**Canis lupus Large ribosomal subunit protein uL13 (RPL13A)**

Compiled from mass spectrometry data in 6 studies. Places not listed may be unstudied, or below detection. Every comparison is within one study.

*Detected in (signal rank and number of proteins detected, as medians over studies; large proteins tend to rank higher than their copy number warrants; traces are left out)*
  endothelial colony-forming cells: rank 390 of 7200 (1 study)
  MDCK cells: rank 150 of 690 (2 studies, 140 to 150)
  SI-6 cells (Canis lupus familiaris with Influenza A virus): rank 510 of 1300 (1 study)
  MDCK cells (Canis lupus familiaris with Influenza A virus): rank 530 of 1300 (1 study)

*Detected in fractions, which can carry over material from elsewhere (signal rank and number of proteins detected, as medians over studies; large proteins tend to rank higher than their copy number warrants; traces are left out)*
  dog uterine stromal cells, extracellular vesicles: rank 87 of 2200 (1 study)
  duodenum, mucus: rank 800 of 3300 (1 study)
  distal colon, mucus: rank 920 of 3600 (1 study)
  proximal colon, mucus: rank 930 of 3200 (1 study)